# AsnS (Asparagine synthetase [glutamine-hydrolyzing]) in Drosophila melanogaster

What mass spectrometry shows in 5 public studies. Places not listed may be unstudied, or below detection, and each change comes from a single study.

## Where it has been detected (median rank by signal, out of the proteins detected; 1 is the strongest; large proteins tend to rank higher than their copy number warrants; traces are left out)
- head | no. 1900 of 5800 (2 studies, 1000 to 2800)
- larva | no. 2200 of 5100 (2 studies)
- prepupa | no. 2600 of 6900 (1 study)

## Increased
- POLγ exonuclease-deficient mtDNA mutator vs tamas wild-type control [fat body of third instar Drosophila melanogaster larvae]: 2-fold (n=4)
- P. entomophila infection (16 h) vs uninfected [dissected guts of adult male Drosophila melanogaster]: quantified only in male 16 h infected (n=5)
- Lsp2 knockdown vs control [Drosophila melanogaster prepupae]: 2.7-fold (n=6)